**Pseudomonas aeruginosa Periplasmic beta-glucosidase (bglX)**

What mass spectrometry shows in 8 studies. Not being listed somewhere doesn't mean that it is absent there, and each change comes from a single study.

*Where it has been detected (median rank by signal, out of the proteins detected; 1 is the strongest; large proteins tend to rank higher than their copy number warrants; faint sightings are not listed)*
- pellicle biofilm  no. 500 of 1800 (1 study)
- cultured cells (Pseudomonas aeruginosa with Pseudomonas phage WCHPA-P1)  no. 1900 of 3400 (1 study)
- cultured cells  no. 1900 of 3300 (7 studies, 1000 to 2800)
- cultured cells (Pseudomonas aeruginosa with Pseudomonas phage phiKZ)  no. 2200 of 3300 (1 study)

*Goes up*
- nutrient-replete growth vs 48 h nitrogen starvation — Pseudomonas aeruginosa UCBPP-PA14 cells in MOPS minimal medium — 3.2x (n=4)